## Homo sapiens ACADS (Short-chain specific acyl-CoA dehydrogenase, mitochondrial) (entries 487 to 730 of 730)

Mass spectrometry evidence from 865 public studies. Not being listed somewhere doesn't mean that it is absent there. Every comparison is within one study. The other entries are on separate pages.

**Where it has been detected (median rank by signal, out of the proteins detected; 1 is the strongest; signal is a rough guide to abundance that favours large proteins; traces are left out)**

HT-1080 cells — rank 5200 of 8200 (1 study)
QBI-293 cells — rank 4800 of 7000 (1 study)
DAOY cells — rank 4800 of 7000 (1 study)
cholangiocytes — rank 5000 of 7500 (1 study)
iPSC-derived retinal pigment epithelium — rank 5000 of 7600 (1 study)
iPSC-derived neural cells — rank 5300 of 8300 (1 study)
mesenchymal stem cells — rank 5100 of 7500 (1 study)
1321N1 cells — rank 6100 of 11000 (1 study)
Flp-In T-REx 293 cells — rank 5500 of 8300 (1 study)
H441 cells — rank 5300 of 7600 (1 study)
aortic endothelial cells — rank 5600 of 8600 (1 study)
embryonic stem cells — rank 5800 of 9000 (3 studies, 3500 to 6100)
SK-MEL-147 cells — rank 5500 of 8000 (1 study)
lentoid bodies — rank 5800 of 8700 (1 study)
Merkel cell carcinoma xenograft tumor (Homo sapiens with Mus musculus) — rank 6900 of 11000 (1 study)

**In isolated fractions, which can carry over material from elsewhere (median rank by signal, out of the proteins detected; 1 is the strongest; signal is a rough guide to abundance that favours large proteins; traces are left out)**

liver, mitochondria — rank 37 of 480 (1 study)
liver, low-speed pellet — rank 160 of 3600 (1 study)
skeletal muscle, mitochondria-enriched fraction — rank 180 of 1100 (1 study)
liver, S9 fraction — rank 160 of 850 (1 study)
liver, RIPA-soluble fraction — rank 300 of 2200 (1 study)
liver, RIPA-insoluble fraction — rank 290 of 1600 (1 study)
adipocytes, mitochondria — rank 370 of 2000 (1 study)
retina, lysis buffer extract — rank 560 of 4400 (1 study)
U2OS cells, mitochondrial membranes — rank 550 of 3600 (1 study)
kidney tubulointerstitium, cellular fraction — rank 450 of 2000 (1 study)
HEK293T cells, mitochondria — rank 570 of 2700 (2 studies, 400 to 730)
SH-SY5Y cells, mitochondria — rank 670 of 3000 (1 study)
U2OS cells, mitochondria-enriched membranes — rank 800 of 3900 (1 study)
MOLM-13 cells, mitochondria — rank 610 of 2100 (1 study)
HCT116 cells, nucleus — rank 1100 of 4700 (1 study)
liver, microsomes — rank 980 of 3800 (1 study)
hippocampus, lysis buffer extract — rank 1100 of 4300 (1 study)
retinal pigment epithelium, mitochondria-enriched fraction — rank 1100 of 4100 (1 study)
white matter, extracellular vesicles — rank 1000 of 3500 (1 study)
retina, RIPA buffer extract — rank 1300 of 4600 (1 study)
angular gyrus, sarkosyl-insoluble fraction — rank 2200 of 7500 (1 study)

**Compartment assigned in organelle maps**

mitochondrion — U2OS cells, NCI-H1975 cells, Flp-In 293 cells, MRC-5 cells, HFFF2 cells, liver, HEK293 cells, SGBS adipocytes, THP-1 cells, iNeurons, iPSC-CMs

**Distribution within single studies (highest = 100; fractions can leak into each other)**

biliary tract cancer cell lines 100, pancreas cancer cell lines 38, large intestine cancer cell lines 37, stomach cancer cell lines 37, down to autonomic ganglia cancer cell lines 15
HCC1937 cells 100, MCF7 cells 85, HCC1569 cells 83, HCC70 cells 77, down to SK-BR-3 cells 26
HCC1143 cells 100, MDA-MB-157 cells 95, CAL-51 cells 86, MCF7 cells 86, down to BT-20 cells 27
HCC2157 cells 100, HCC1937 cells 75, MDA-MB-468 cells 51, MDA-MB-231 cells 48, down to BT-549 cells 23
hepatocytes 100, Kupffer cells 15, hepatic stellate cells 1, liver sinusoidal endothelial cells 1
ML-2 cells 100, MM1 cells 42, ME-1 cells 41, Kasumi-1 cells 38, down to PL-21 cells 3
SK-MEL-1 cells 100, SH-4 cells 25, G-361 cells 24, SK-MEL-3 cells 21, down to A375 cells 9
COG-LL-394h cells 100, TALL-104 cells 97, RPMI-8402 cells 95, CCRF-SB cells 89, down to MOLT-13 cells 16
KYSE-270 cells 100, SU.86.86 cells 47, COR-L24 cells 41, TT cells 17
NUGC cells 100
Jurkat cells 100, HEK293T cells 35, SK-N-AS cells 23, CAL-33 cells 23
adipocytes 100, white adipose tissue 54, stromal vascular fraction 36
HepG2 cells 100, HuH-6 cells 88, Hep3B cells 63, HuH-1 cells 62, down to HLE cells 7
K562 cells 100, MCF7 cells 82, Jurkat cells 76, A431 cells 45, down to NCI-H2030 cells 14
AsPC-1 cells 100, MIA PaCa-2 cells 42, PANC-1 cells 31, HPAC cells 21, down to SW1990 cells 7
LNCaP cells 100, RKO cells 43, Jurkat cells 43, HepG2 cells 34, down to U2OS cells 2
HepG2 cells 100, Huh-6 cells 88, Hep3B cells 63, HuH-1 cells 63, down to PH5CH-LTm cells 7
bone marrow reticulocytes 100
MOLM-16 cells 100, NOMO-1 cells 51, K562 cells 25
terminal ileum 100, proximal colon 54, distal colon 24
fractions of MDA-MB-231 cells: large extracellular vesicles 100, motile vesicles 79, blebbisomes 21, small extracellular vesicles 11

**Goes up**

22Rv1 prostate cancer cells vs benign RWPE-1 cells, both in MEM — human 22Rv1 prostate cancer cells vs human RWPE-1 benign prostate epithelial cells — 4.3x (n=3)
gefitinib (48 h) vs untreated, both with control siRNA — human A431 epidermoid carcinoma cells — 1.4x (n=3)
osteogenic induction for 14 days vs growth medium (day 0), mock control cells — human ASC/TERT1 adipose-derived mesenchymal stem cells carrying an empty vector — 3x (n=3)
osteogenic induction for 14 days vs growth medium (day 0), control shRNA cells — human ASC/TERT1 adipose-derived mesenchymal stem cells carrying a control shRNA vector — 2.1x (n=3)
adipogenic differentiation (14 days) vs undifferentiated — human bone marrow-derived mesenchymal stromal cells expanded in culture — 5.6x (n=5)
differentiated cells vs stem cells — differentiated epithelial cells of human colon organoids grown in vitro vs stem cells of human colon organoids grown in vitro — 1.7x (n=3)
cortical organoids (IDMA medium) vs undifferentiated iPSCs — 10-week cortical organoids differentiated from human induced pluripotent stem cells vs human induced pluripotent stem cells (UCLiOO017-A-1 line) — quantified only in IDMA organoid (n=3)
cortical organoids (BrainPhys medium) vs undifferentiated iPSCs — 10-week cortical organoids differentiated from human induced pluripotent stem cells vs human induced pluripotent stem cells (UCLiOO017-A-1 line) — quantified only in BrainPhys organoid (n=3)
Torin vs DMSO — cultured human cells (FamB set) — 1.4x (n=4)
STM METTL3 inhibitor vs DMSO — cultured human cells — 1.5x (n=4)
30 days of differentiation vs undifferentiated stem cells — human neocortex-derived neuroepithelial stem cell cultures — 9.3x (n=3)
60 days of differentiation vs undifferentiated stem cells — human neocortex-derived neuroepithelial stem cell cultures — 16x (n=3)
90 days of differentiation vs undifferentiated stem cells — human neocortex-derived neuroepithelial stem cell cultures — 15x (n=3)
120 days of differentiation vs undifferentiated stem cells — human neocortex-derived neuroepithelial stem cell cultures — 10x (n=2)
rosiglitazone vs solvent control — adipocytes differentiated in culture from stromal vascular fraction cells of human subcutaneous adipose tissue — 27x (n=7)
embryoid body differentiation vs undifferentiated stem cells — embryoid bodies differentiated from human H9 embryonic stem cells vs human H9 embryonic stem cells — 1.5x (n=3)
embryoid body differentiation vs undifferentiated stem cells — embryoid bodies differentiated from human HS980 embryonic stem cells vs human HS980 embryonic stem cells — 2x (n=3)
polychromatophilic stage vs late basophilic stage — FACS-sorted erythroid cells from in vitro differentiation of human CD34+ hematopoietic stem and progenitor cells — 1.5x (n=4)
doxycycline-induced EWSR1-FLI1 knockdown vs untreated — human EW-7 Ewing sarcoma cells with doxycycline-inducible EWSR1-FLI1 shRNA — 1.6x (n=3)
YRDC knockdown vs control knockdown, both in high threonine medium — human GSC456 glioblastoma stem cells — 1.3x (n=4)
hydrocortisone (2.75 µM, 48 h) vs vehicle — human H1944 lung adenocarcinoma cells grown after hormone deprivation — 2.8x (n=3)
gefitinib-resistant HCC827/GR vs parental HCC827 — human HCC827 lung adenocarcinoma cells — 3.1x (n=3)
E326K GCase overexpression vs empty vector — human Flp-In T-REx HEK293 cells inducibly expressing V5-FLAG-tagged GCase or empty vector — 1.5x (n=2)
L444P GCase overexpression vs empty vector — human Flp-In T-REx HEK293 cells inducibly expressing V5-FLAG-tagged GCase or empty vector — 1.3x (n=2)
COX6B1 knockout vs wild type — human HEK293 cells — 1.7x (n=3)
day 11 vs day 7 of culture — human hematopoietic stem cells cultured ex vivo — 8.6x (n=4)
HCMV infection (48 h) vs mock, in ZAP knockout cells — human HFF-1 foreskin fibroblasts — 1.7x (n=4)
HCMV infection (72 h) vs mock, in ZAP knockout cells — human HFF-1 foreskin fibroblasts — 1.5x (n=4)
narciclasine (24 h) vs DMSO — human HMC3 microglial cells — 1.6x (n=3)
Torin2 (24 h) vs DMSO — human HMC3 microglial cells — 1.8x (n=3)
PHD2 and GSTP1 double knockout vs control — human HT29 colorectal cancer cells — 1.5x (n=3)
day 7 vs day 0 of differentiation — human imBMEP-A immortalized bone marrow erythroid progenitor cells — 9.8x (n=8)
replicative senescent vs proliferative — NP-40-insoluble fraction of human IMR90 lung fibroblasts — 1.6x (n=4)
replicative senescent vs proliferative, both ATP-supplemented — NP-40-soluble fraction of human IMR90 lung fibroblasts — 1.5x (n=4)
DMAG-17 (3 days) vs untreated — proliferative early-passage human IMR90 lung fibroblasts — 1.5x (n=3)
serum starvation (0.01% FBS, 1 day) vs complete medium — proliferative early-passage human IMR90 lung fibroblasts — 1.7x (n=3)
induced hepatocytes vs iPSCs, both control — induced hepatocytes differentiated from human iPSCs in culture vs human induced pluripotent stem cells — 10x (n=5)
Ngn2-induced neurons (18 days) vs hiPSCs — human hiPSC-derived Ngn2-induced neurons vs human hiPSCs — 7.3x (n=2)
day 2 vs day 0 of neuronal differentiation — H9 human embryonic stem cells differentiating into induced neurons by NGN2 induction — 1.9x (n=2)
day 4 vs day 0 of neuronal differentiation — H9 human embryonic stem cells differentiating into induced neurons by NGN2 induction — 2.4x (n=2)
day 6 vs day 0 of neuronal differentiation — H9 human embryonic stem cells differentiating into induced neurons by NGN2 induction — 2.2x (n=2)
day 8 vs day 0 of neuronal differentiation — H9 human embryonic stem cells differentiating into induced neurons by NGN2 induction — 2.3x (n=2); this study has 2 more such comparisons
day 7 of neuronal induction vs undifferentiated iPSCs — human iPSC-derived cells carrying doxycycline-inducible NGN2, cultured feeder-free — 3.5x (n=3)
day 14 of neuronal induction vs undifferentiated iPSCs — human iPSC-derived cells carrying doxycycline-inducible NGN2, cultured feeder-free — 3.2x (n=3)
iPSC 201B7 vs parental dermal fibroblasts — human induced pluripotent stem cells 201B7 vs human dermal fibroblasts HDF1388 in culture — 3x (n=3)
aneurysm tissue without thrombus vs control aorta — infrarenal abdominal aorta tissue from human adults — 3.3x (n=5)
day 60 vs day 5 of maturation, wild type — human iPSC-derived cardiomyocytes — 25x (n=3)
day 60 vs day 5 of maturation, cTnC D65A mutant — human iPSC-derived cardiomyocytes — 15x (n=3)
day 17 of differentiation vs day 0 — human induced pluripotent stem cells differentiated into keratinocytes in culture — 6.2x (n=5)
day 3 of neuronal differentiation vs undifferentiated iPSCs — human KOLF2.1J iPSCs differentiated into neurons in culture — 3.7x (n=5)
day 7 of neuronal differentiation vs undifferentiated iPSCs — human KOLF2.1J iPSCs differentiated into neurons in culture — 4.6x (n=5)
day 10 of neuronal differentiation vs undifferentiated iPSCs — human KOLF2.1J iPSCs differentiated into neurons in culture — 5.3x (n=5)
day 14 of neuronal differentiation vs undifferentiated iPSCs — human KOLF2.1J iPSCs differentiated into neurons in culture — 4.8x (n=5); this study has 2 more such comparisons
day 5 vs day 0 of doxycycline-induced NGN3 differentiation — human NGN3-inducible iPSC-derived neurons (NGN3m line) differentiated in culture — quantified only in Day 5 (n=3)
day 5 vs day 3 of doxycycline-induced NGN3 differentiation — human NGN3-inducible iPSC-derived neurons (NGN3m line) differentiated in culture — 2x (n=3)
day 7 of differentiation vs day 0 iPSCs — human Ff-I01 iPSCs differentiated into hepatocyte-like cells in 2D culture — 1.8x (n=3)
day 9 of differentiation vs day 0 iPSCs — human Ff-I01 iPSCs differentiated into hepatocyte-like cells in 2D culture — 2.3x (n=3)
day 11 of differentiation vs day 0 iPSCs — human Ff-I01 iPSCs differentiated into hepatocyte-like cells in 2D culture — 4.6x (n=3)
day 13 of differentiation vs day 0 iPSCs — human Ff-I01 iPSCs differentiated into hepatocyte-like cells in 2D culture — 12x (n=3); this study has 2 more such comparisons
basal-out suspension culture vs Matrigel culture, both in differentiation medium for 6 days — human jejunal enteroids derived from adult stem cells — 2.9x (n=4)
apical-out suspension culture vs Matrigel culture, both in differentiation medium for 6 days — human jejunal enteroids derived from adult stem cells — 2.9x (n=4)
pitavastatin (24 h) vs DMSO, in BRAF-inhibitor resistant cells — human K029A melanoma cells — 1.4x (n=3)
PMA vs untreated, in SNORD127-inactivated cells — human K562 cells with SNORD127 gene inactivated — 2.7x (n=3)
PMA vs untreated, in SNORD98-inactivated cells — human K562 cells with SNORD98 gene inactivated — 1.7x (n=4)
PMA vs untreated, in SNORD91A-inactivated cells — human K562 cells with SNORD91A gene inactivated — 3.1x (n=4)
LIN28A shRNA knockdown vs scrambled shRNA — human imatinib-resistant ImR K562 cells transduced with shRNA — 1.5x (n=3)
LNCaP prostate cancer cells vs benign RWPE-1 cells, both in MEM — human LNCaP prostate cancer cells vs human RWPE-1 benign prostate epithelial cells — 4x (n=3)
10 nM R1881 vs ethanol vehicle — human LNCaP cells grown in charcoal-stripped serum medium — 1.9x (n=3)
co-culture with neural progenitor cells vs spheroids alone — human MCF-7 breast cancer cells FACS-sorted from 3D spheroids — 1.7x (n=4)
STARD7 shRNA knockdown vs control shRNA — human MCF7 breast cancer cells — 2.8x (n=3)
long-term estrogen-deprived (LTED) cells in their own estrogen-free medium vs parental cells in normal medium — human MCF7 breast cancer cells — 1.9x (n=3)
long-term estrogen deprivation vs parental regular medium — human MCF7 breast cancer cells — 2.3x (n=3)
CD44 siRNA knockdown vs control — human MDA-MB-231 breast cancer cells — 1.3x (n=3)
palbociclib (7 days) vs DMSO, in serum-containing medium — human MDA-MB-231 breast cancer cells — 1.6x (n=2)
palbociclib (7 days) vs DMSO, serum-free medium for the last 24 h — human MDA-MB-231 breast cancer cells — 1.4x (n=3)
radioresistant vs parental (radiosensitive) — human MDA-MB-231 triple-negative breast cancer cells — 3.1x (n=3)
day 2 vs day 0 of adipogenic induction, no inhibitor — human mesenchymal stem cells during induced adipogenic differentiation — 2.7x (n=3)
E14 (1 µM, 18 h) vs DMSO — human MM.1S multiple myeloma cells — 1.7x (n=4)
100 nM crenolanib vs DMSO control — human MOLM-14 acute myeloid leukemia cells — 1.4x (n=3)
crenolanib plus HPI-1 combination vs DMSO control — human MOLM-14 acute myeloid leukemia cells — 1.4x (n=3)
ALKAL2 with lorlatinib vs ALKAL2 alone, 24 h — human NB1 neuroblastoma cells — 1.4x (n=2)
day 120 vs day 40 in hSYN1::dTomato+ neurons — hSYN1::dTomato-positive cells FACS-sorted from telencephalic organoids grown from human H9 dual reporter stem cells — 1.6x (n=3)
DOT1L inhibitor plus EZH2 inhibitor vs DMSO — human OCI-Ly18 diffuse large B cell lymphoma cells — 1.5x (n=4)
PRLX-93936 (500 nM, 10 h) vs DMSO — human PANC-1 pancreatic cancer cells — 1.5x (n=3)
RMC-7977 (168 h) vs DMSO — human PANC-1 pancreatic cancer cells — 1.9x (n=3)
day 59 duct-like organoids vs day 13 pancreatic progenitors — pancreatic cells differentiated in vitro from human embryonic stem cell line HUES8 — 5.2x (n=3)
500 nM brequinar (7 days) vs DMSO — human PaTu-8902 pancreatic cancer cells — 1.3x (n=3)
5 uM brequinar (7 days) vs DMSO — human PaTu-8902 pancreatic cancer cells — 1.3x (n=3)
5 uM brequinar (24 h) vs DMSO — human PaTu-8988T pancreatic cancer cells — 1.6x (n=3)
PC3 prostate cancer cells vs benign RWPE-1 cells, both in MEM — human PC3 prostate cancer cells vs human RWPE-1 benign prostate epithelial cells — 4.2x (n=3)
STAU1 knockdown vs control — human RD embryonal rhabdomyosarcoma cells — 1.5x (n=3)
day 3 vs day 0 of neuronal induction, 2D culture — human ReNcell neural stem cells differentiated into neurons — 1.8x (n=2)
day 8 vs day 0 of neuronal induction, 2D culture — human ReNcell neural stem cells differentiated into neurons — 2.7x (n=2)
day 18 vs day 0 of neuronal induction, 2D culture — human ReNcell neural stem cells differentiated into neurons — 2.6x (n=2)
day 3 vs day 0 of neuronal induction, 3D culture — human ReNcell neural stem cells differentiated into neurons — 1.9x (n=2); this study has 2 more such comparisons
heterozygous USP7 knockout vs wild type, differentiated — human SH-SY5Y neuroblastoma cells — 8x (n=3)
FT671 vs DMSO, undifferentiated — human SH-SY5Y neuroblastoma cells — 3.8x (n=3)
retinoic acid in 10% FBS for 6 days vs undifferentiated — human SH-SY5Y neuroblastoma cells — 4.9x (n=3)
retinoic acid then retinoic acid plus TPA in 10% FBS for 6 days vs undifferentiated — human SH-SY5Y neuroblastoma cells — 5.6x (n=3)
retinoic acid in 3% FBS for 6 days vs undifferentiated — human SH-SY5Y neuroblastoma cells — 4x (n=3)
retinoic acid then retinoic acid plus TPA in 3% FBS for 6 days vs undifferentiated — human SH-SY5Y neuroblastoma cells — 4.5x (n=3)
long-term endurance training vs untrained, in men — vastus lateralis skeletal muscle of adult men — 1.3x (n=9)
SW620 vs SW480 cells — human SW620 colorectal adenocarcinoma cells vs human SW480 colorectal adenocarcinoma cells — 1.9x (n=3)
semantic dementia vs non-demented controls — laser-microdissected grey matter of temporal cortex from human post-mortem brain — 1.9x (n=22)
early-onset Alzheimer's disease vs age-matched cognitively unimpaired younger controls — post-mortem middle temporal lobe grey matter from human donors — 1.7x (n=11)
Sertoli cell only syndrome vs obstructive azoospermia with normal spermatogenesis — formalin-fixed paraffin-embedded testis biopsies from men with azoospermia — 4x (n=9)
20 nm ammonium gold nanoparticles (15 µg/mL, 24 h) vs untreated — undifferentiated human THP-1 monocytic cells — 1.6x (n=3)
TNF plus cycloheximide (24 h) vs before treatment — culture supernatant of human THP-1 cells — 5.7x (n=4)
MVA infection (12 h) vs mock-infected (12 h) — PMA-differentiated human THP-1 macrophages — 1.5x (n=2)
MVA infection with cytosine arabinoside (12 h) vs mock-infected (12 h) — PMA-differentiated human THP-1 macrophages — 1.5x (n=2)
PMA-differentiated M0 macrophages vs undifferentiated THP-1 monocytes — PMA-differentiated human THP-1 macrophages vs human THP-1 cells — 2.9x (n=3)

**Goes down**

Crohn's disease affected area vs control — ascending colon biopsies from pediatric patients — 2.3x (n=32)
ulcerative colitis affected area vs control — ascending colon biopsies from pediatric patients — 3.5x (n=30)
Crohn's disease affected area vs non-affected area — ascending colon biopsies from pediatric patients — 1.8x (n=32)
ulcerative colitis affected area vs non-affected area — ascending colon biopsies from pediatric patients — 2.9x (n=9)
EBV infection (2 days) vs uninfected — primary B cells isolated from human peripheral blood and cultured — 1.8x (n=3)
EBV infection (4 days) vs uninfected — primary B cells isolated from human peripheral blood and cultured — 1.9x (n=3)
EBV infection (7 days) vs uninfected — primary B cells isolated from human peripheral blood and cultured — 1.5x (n=3)
triple-negative breast tumor vs matched adjacent non-tumor tissue — surgically resected breast tissue from patients with triple-negative breast cancer — 3.1x (n=9)
RS-35d (20 µM, 24 h) vs DMSO vehicle — human BxPC-3 pancreatic ductal adenocarcinoma cells — 2.4x (n=3)
development group (neonates and infants) vs children and adults — brain microvessels isolated from post-mortem human cortex — 3.3x (n=10)
colon tumour vs non-tumour mucosa — extracellular vesicles isolated from the interstitium of human colon tissue — 4.2x (n=10)
primary colorectal cancer tumour vs normal colon tissue — formalin-fixed paraffin-embedded tissue from colorectal cancer patients — 2.6x (n=16)
primary colorectal carcinoma vs normal adjacent mucosa — colon tissue of patients with metastatic colorectal cancer — 5.1x (n=4)
colorectal cancer tumor vs adjacent normal tissue — colon tissue from colorectal cancer patients — 3x (n=45)
colorectal cancer vs adenoma — colorectal carcinoma tissue vs colorectal adenoma tissue — 2.7x (n=30)
colorectal adenocarcinoma vs matched benign colonic mucosa — colorectal adenocarcinoma tissue of colorectal cancer patients vs colonic mucosa of colorectal cancer patients — 2.3x (n=15)
BRG1 knockout after 8 months vs early time point — human HCT116 colorectal cancer cells — 1.6x (n=2)
chronic heat stress 39 °C for 4 days vs 37 °C, wild type — human HEK293T cells — 2.4x (n=3)
chronic heat stress 39 °C for 4 days vs 37 °C, Hsp90α knockout — human HEK293T cells — 2x (n=3)
chronic heat stress 39 °C for 4 days vs 37 °C, Hsp90β knockout — human HEK293T cells — 1.5x (n=3)
HNF4A DNA-binding domain deletion vs wild type, at day 9 — hepatic progenitor cells (day 9 of differentiation) derived from human embryonic stem cells — 3.6x (n=4)
HNF4A DNA-binding domain deletion vs wild type, at day 16 — immature hepatocytes (day 16 of differentiation) derived from human embryonic stem cells — 4.4x (n=4)
SARS-CoV infection (24 h) vs mock — human Huh7 hepatoma cells — 1.6x (n=3)
SARS-CoV infection (48 h) vs mock — human Huh7 hepatoma cells — 1.4x (n=3)
ulcer edge vs paired non-involved tissue — ileal biopsies from patients with Crohn's disease — 1.7x (n=8)
Inflachromene (5 days) vs untreated — proliferative early-passage human IMR90 lung fibroblasts — 1.6x (n=3)
hydrogen peroxide (2 h, lysed 24 h later) vs untreated — proliferative early-passage human IMR90 lung fibroblasts — 1.6x (n=3)
Crohn's disease vs healthy control — intestinal biopsies (ileum or colon) from newly diagnosed, treatment-naive patients and healthy controls — 2x (n=67)
passage 0 vs day 17 of differentiation — human induced pluripotent stem cells differentiated into keratinocytes in culture — 3.1x (n=5)
chronic BRAF-inhibitor resistant vs parental, both DMSO-treated — human K029A melanoma cells — 12x (n=3)
imatinib-resistant ImR vs parental K562, both drug-free — human K562 chronic myeloid leukemia cells and their imatinib-resistant derivative ImR — 1.3x (n=4)
day 34 vs day 22 of differentiation — kidney organoids differentiated from human induced pluripotent stem cells — 6.1x (n=3)
hepatocellular carcinoma tumor vs adjacent non-tumor tissue — liver tissue from patients with hepatocellular carcinoma — 7.3x (n=124)
hepatocellular carcinoma tumor vs matched adjacent non-tumor tissue — liver tissue of hepatocellular carcinoma patients — 6.3x (n=8)
lymphocyte-rich hepatocellular carcinoma vs adjacent normal tissue — formalin-fixed paraffin-embedded liver tissue from patients with hepatocellular carcinoma — 2.6x (n=13)
hepatocellular carcinoma tumor vs adjacent non-tumorous liver — immune cell-depleted cell pellets (tumor, hepatocyte and stromal cells) from liver tissue of patients with hepatocellular carcinoma — 2.8x (n=29)
severe alcohol-related hepatitis vs healthy liver — RIPA-soluble protein fraction of human liver tissue — 2.8x (n=11)
alcohol-related cirrhosis vs healthy liver — RIPA-soluble protein fraction of human liver tissue — 1.9x (n=11)
severe alcohol-related hepatitis vs healthy liver — RIPA-insoluble protein fraction of human liver tissue — 2x (n=11)
lung tumor vs normal tumor-adjacent tissue — lung tissue of non-small cell lung cancer patients — 1.9x (n=25)
squamous cell carcinoma vs adenocarcinoma — early-stage non-small cell lung cancer tumours — 1.4x (n=32)
cisplatin-resistant vs cisplatin-sensitive — human MDA-MB-231 triple-negative breast cancer cells — 1.6x (n=3)
TR-57 (150 nM, 48 h) vs DMSO vehicle — human MDA-MB-231 triple-negative breast cancer cells — 1.9x (n=11)
acinar cell carcinoma vs normal — formalin-fixed paraffin-embedded pancreas tissue from people — 2x (n=9)
pancreatoblastoma vs normal — formalin-fixed paraffin-embedded pancreas tissue from people — 3.5x (n=9)
pancreatic ductal adenocarcinoma vs normal — formalin-fixed paraffin-embedded pancreas tissue from people — 4.2x (n=9)
JNJ-64619178 plus indisulam (96 h) vs DMSO — human PSN1 pancreatic cancer cells — 1.7x (n=8)
48 h after enzymatic dissociation vs undissociated monolayer — human induced pluripotent stem cell-derived retinal pigment epithelium monolayers — 1.5x (n=3)
periprosthetic joint infection vs non-infectious arthroplasty failure — sonicate fluid from arthroplasty components removed at revision surgery from people — 2x (n=24)
temozolomide for 21 days vs untreated — human U251 glioblastoma cells under continuous temozolomide treatment — 2.1x (n=5)
oscillatory shear stress vs static — human umbilical vein endothelial cells (HUVEC) cultured under flow or static conditions — 2.1x (n=4)
severe obesity vs non-obese controls — visceral abdominal adipose tissue of adults — 2.3x (n=16)

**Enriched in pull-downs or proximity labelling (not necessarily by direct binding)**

anti-TOMM20 antibody vs control IgG — antibody-guided proximity-labeling pull-downs from human HEK293T cells — 7.5x (n=3)
AFG3L2-His pull-down vs cells without His-tagged bait — anti-His pull-downs from human HEK293T Flp-In T-REx cells after DSP cross-linking and digitonin lysis — 3.2x (n=4)
AFG3L2 E408Q-His pull-down vs cells without His-tagged bait — anti-His pull-downs from human HEK293T Flp-In T-REx cells after DSP cross-linking and digitonin lysis — 2.5x (n=4)

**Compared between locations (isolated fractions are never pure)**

primary adipocytes vs stromal vascular fraction — Homo sapiens — 2.7x higher (n=7)
density fraction 4 (endo-lysosomal-enriched EVs) vs fraction 1 (plasma membrane-enriched EVs) — extracellular vesicles isolated by density gradient from postmortem brain tissue of individuals with Alzheimer's disease — 2.3x lower (n=8)
membrane/organelle fraction vs cytosol, resting cells — Homo sapiens CD4+ T cells — 4.2x higher (n=3)
CD8+ T cells vs B cells — Homo sapiens — 2.2x higher (n=4)
fibroblastic foci vs IPF alveoli — laser-capture microdissected formalin-fixed lung tissue from humans — 3.2x lower (n=12)
immortalized HCMEC/D3 cells vs primary HBMVEC — Homo sapiens — 2.6x higher (n=3)
HCT116 vs HCT15 cells, both with BSA vehicle — Homo sapiens — 1.6x higher (n=6)
hepatic stellate cells vs hepatocytes — Homo sapiens — 160x lower (n=3)
HepG2 cells vs PH5CH hepatocytes — Homo sapiens — 4.2x higher (n=3)
HUVECs vs iPSCs — Homo sapiens — 1.8x higher (n=3)
liver sinusoidal endothelial cells vs hepatocytes — Homo sapiens — 410x lower (n=3)
MoVes vs small EVs — extracellular vesicles from human MDA-MB-231 breast cancer cells — 7.7x higher (n=3)
monocytes vs CD8+ T cells — Homo sapiens — 1.6x lower (n=4)
islets vs exocrine tissue, non-pregnant — Homo sapiens — 1.8x lower (n=6)
type II vs type I fibers, before training — Homo sapiens skeletal muscle — 1.8x lower (n=12)
type II vs type I fibers, before training — Homo sapiens skeletal muscle — 1.7x lower (n=12)
fibroblast-like synoviocytes vs mesenchymal stromal cells — Homo sapiens — 4.4x higher (n=5)
type 2 vs type 1 fibres, before training — Homo sapiens — 1.7x lower (n=5)
whole adipose tissue vs stromal vascular fraction — Homo sapiens — 1.5x higher (n=7)

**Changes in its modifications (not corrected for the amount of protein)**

K51 acetylation (P16219): HDAC3 knockout with catalytically inactive HDAC3 vs wild type — human HAP1 cells — 1.4x lower (n=3)